== Cytochrome c oxidase subunit 5A, mitochondrial (Cox5a), Rattus norvegicus ==

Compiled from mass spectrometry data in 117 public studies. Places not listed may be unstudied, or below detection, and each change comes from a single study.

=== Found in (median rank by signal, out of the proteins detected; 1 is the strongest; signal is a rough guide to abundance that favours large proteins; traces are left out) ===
* glomerulus	#18 of 6200 (1 study)
* kidney tubules	#18 of 5900 (1 study)
* atrial cardiomyocytes	#40 of 4400 (1 study)
* cerebellar white matter	#47 of 4900 (1 study)
* cerebellum molecular layer	#56 of 5100 (1 study)
* kidney	#58 of 4000 (6 studies, 21 to 92)
* left ventricle	#82 of 5400 (1 study)
* spermatocytes	#78 of 4300 (1 study)
* heart	#55 of 2100 (14 studies, middle half 34 to 140)
* right ventricle	#79 of 3200 (2 studies, 58 to 100)
* muscle	#56 of 1400 (1 study)
* primary hepatocytes	#72 of 2200 (1 study)
* skeletal muscle	#82 of 2600 (2 studies, 74 to 91)
* PC12 cells	#98 of 3600 (1 study)
* spermatids	#110 of 4200 (1 study)
* heart ventricle	#84 of 2100 (1 study)
* spinal dorsal horn	#80 of 1700 (1 study)
* brain	#120 of 3200 (9 studies, middle half 93 to 150)
* bone marrow mesenchymal stromal cells	#180 of 7300 (1 study)
* cerebral cortex	#140 of 3900 (1 study)
* hippocampus	#140 of 4000 (11 studies, middle half 100 to 360)
* right atrium	#180 of 5700 (1 study)
* left atrium	#180 of 5600 (1 study)
* Sertoli cells	#170 of 4400 (1 study)
* testis	#150 of 3000 (4 studies, 68 to 210)
* trigeminal ganglion	#200 of 4800 (1 study)
* neocortex	#170 of 3300 (1 study)
* heart left ventricle	#170 of 3300 (5 studies, 19 to 510)
* prostate	#230 of 3900 (1 study)
* cardiomyocytes	#220 of 3500 (4 studies, 26 to 820)
* liver	#230 of 3000 (14 studies, middle half 180 to 340)
* oligodendrocyte precursor cells	#240 of 3400 (1 study)
* plantaris muscle	#140 of 1100 (1 study)
* cortical neurons	#250 of 3300 (2 studies, 210 to 290)
* frontal cortex	#360 of 5800 (2 studies, 300 to 420)
* colon	#200 of 1800 (1 study)
* spinal cord	#350 of 5500 (4 studies, 110 to 740)
* medial amygdala	#330 of 4500 (1 study)
* spleen	#280 of 2600 (1 study)
* lung	#400 of 5100 (3 studies, 170 to 600)
* INS-1 832/13 cells	#360 of 3200 (1 study)
* ovary	#340 of 2400 (1 study)
* submandibular gland	#490 of 4700 (1 study)
* cochlea	#340 of 2000 (1 study)
* cardiac fibroblasts	#460 of 2800 (1 study)
* visual cortex	#420 of 1900 (1 study)
* blood	#360 of 1400 (1 study)
* retina	#210 of 350 (1 study)
* liver microtissues	#390 of 880 (1 study)
* C6 cells	#430 of 1100 (2 studies, 310 to 560)
* ependymal cells	#480 of 1100 (1 study)
* astrocytes	#680 of 2200 (2 studies, 310 to 1000)
* neurointermediate lobe of pituitary	#1400 of 7400 (2 studies, 1400 to 1500)
* medial prefrontal cortex	#1100 of 4500 (1 study)
* INS-1 cells	#1300 of 5000 (1 study)
* cardiomyocyte-neuron co-culture	#970 of 2500 (1 study)
* RCS cells	#1200 of 3400 (1 study)
* biotube graft	#910 of 1600 (1 study)
* urine	#1000 of 1900 (1 study)
* lateral septum	#1400 of 3800 (1 study)
* thymus	#1500 of 3800 (1 study)
* INS-1E cells	#2300 of 6300 (2 studies, 730 to 3800)
* NR8383 cells	#3000 of 6000 (1 study)
* cultured neuronal cells	#3300 of 6300 (1 study)
* R28 cells	#2700 of 4200 (1 study)

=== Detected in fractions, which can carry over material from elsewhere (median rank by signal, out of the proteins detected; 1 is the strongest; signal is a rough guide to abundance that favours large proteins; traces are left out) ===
* right ventricle, mitochondria	#22 of 2500 (1 study)
* spermatids, manchette	#30 of 1700 (1 study)
* kidney, mitochondria	#21 of 810 (1 study)
* liver, microsomes	#170 of 5400 (1 study)
* striatum, membranes	#120 of 2400 (1 study)
* frontal cortex, synaptosomes	#340 of 6700 (1 study)
* heart, mitochondria	#120 of 790 (1 study)
* INS-1E cells, nucleus	#550 of 9300 (1 study)
* prefrontal cortex, synaptosomes	#300 of 1800 (1 study)
* hippocampus, synaptosomes	#350 of 2100 (1 study)
* cardiomyocytes, membranes and myofilaments	#340 of 1500 (1 study)
* hippocampus, synaptoneurosomes	#840 of 3800 (1 study)
* L6 myoblasts, membranes	#1500 of 6200 (1 study)

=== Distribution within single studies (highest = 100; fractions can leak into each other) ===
* left ventricle 100, right ventricle 82, left atrium 30, right atrium 26
* heart 100, skeletal muscle 28, kidney 15, brain 13, down to lung 2
* kidney 100, skeletal muscle 72, testis 42, lung 9
* kidney 100, brain 72, liver 60, testis 40
* microvascular fragment spheroids 100, tumor cell spheroids 79, angiotumoroids 45
* fractions of INS-1E cells: nucleus 100, whole 5, membranes 4

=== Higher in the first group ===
* pork protein diet vs casein diet [liver of male Sprague-Dawley rats]: 2.1x (n=10)
* ZSF1 obese HFpEF vs WKY control [liver of rats]: 1.8x (n=5)
* Torin1 vs untreated, wild type [rat RCS chondrosarcoma cells]: 1.8x (n=4)

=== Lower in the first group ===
* angiotumoroid (tumor cells plus microvascular fragments) vs tumor cell spheroid [angiotumoroids of primary rat breast tumor cells co-cultured with adipose-derived microvascular fragments in low-attachment culture vs spheroids of primary rat breast tumor cells grown in low-attachment culture]: 1.8x (n=4)
* angiotumoroid (tumor cells plus microvascular fragments) vs microvascular fragment spheroid [angiotumoroids of primary rat breast tumor cells co-cultured with adipose-derived microvascular fragments in low-attachment culture vs spheroids of rat adipose-derived microvascular fragments grown in low-attachment culture]: 2.2x (n=4)
* 7-day myotubes vs undifferentiated myoblasts [membrane-enriched fraction of rat L6 myoblast cell line differentiated into myotubes]: 2.7x (n=3)
* Tbx18 transduction vs GFP transduction [neonatal rat ventricular myocytes in culture]: 1.3x (n=5)

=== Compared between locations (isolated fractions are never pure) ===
* cardiac fibroblasts vs cardiomyocytes [Rattus norvegicus]: 2.3x lower (n=3)
* nucleus vs total lysate [Rattus norvegicus INS-1E cells]: 20x higher (n=3)
* kidney vs lung [Rattus norvegicus]: 10x higher (n=8, technical repeats)
* kidney vs liver [Rattus norvegicus]: 1.6x higher (n=3)
* tubules vs glomeruli, after ex vivo perifusion [Rattus norvegicus]: 2.5x higher (n=3)
* left atrium vs left ventricle [heart tissue of rats]: 3.3x lower (n=3)
* lung vs kidney [Rattus norvegicus]: 11x lower (n=4)
* skeletal muscle vs liver, both fresh frozen [Rattus norvegicus]: 6.3x higher (n=4)
* right atrium vs right ventricle [heart tissue of rats]: 2.7x lower (n=3)
* skeletal muscle vs heart [Rattus norvegicus]: 2.9x lower (n=8, technical repeats)
* testis vs kidney [Rattus norvegicus]: 2.3x lower (n=4)